Lipophilic plasma metabolites in stressed mdx versus wild-type mice (Mus musculus)

The mdx mouse carries a nonsense mutation in the Dmd gene, so its muscles make no dystrophin, and it is the standard model of Duchenne muscular dystrophy. Adult males of both genotypes were scruffed by hand for 30 seconds, returned to an activity cage for 30 minutes, then killed with tribromoethanol. EDTA plasma was taken by cardiac puncture. A targeted panel of stress-related metabolites was measured by reversed-phase LC-MS in positive mode; this late-eluting fraction holds mainly fat-soluble compounds.

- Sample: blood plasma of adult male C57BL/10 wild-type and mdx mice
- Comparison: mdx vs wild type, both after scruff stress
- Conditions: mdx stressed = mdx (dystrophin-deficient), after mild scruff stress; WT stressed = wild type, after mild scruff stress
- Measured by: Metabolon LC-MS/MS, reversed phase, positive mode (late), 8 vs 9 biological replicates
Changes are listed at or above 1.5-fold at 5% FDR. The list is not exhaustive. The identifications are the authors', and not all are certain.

Of 10 compounds compared, 4 were higher and none lower in “mdx stressed” than in “WT stressed”.

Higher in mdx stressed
alpha-Tocopherol: 15-fold, 8/8 agree, q=0.01; Biliverdin: 3.3-fold, 8/8 agree, q=0.01; Retinol: 2.5-fold, 8/8 agree, q=0.02; Spermine: 1.7-fold, 8/8 agree, q=0.03.

Alpha-tocopherol and retinol are fat-soluble vitamins that travel in plasma on lipoproteins, and they rise together with biliverdin, a breakdown product of heme. Blood drawn by cardiac puncture can carry some hemolysis, which may affect heme-derived products.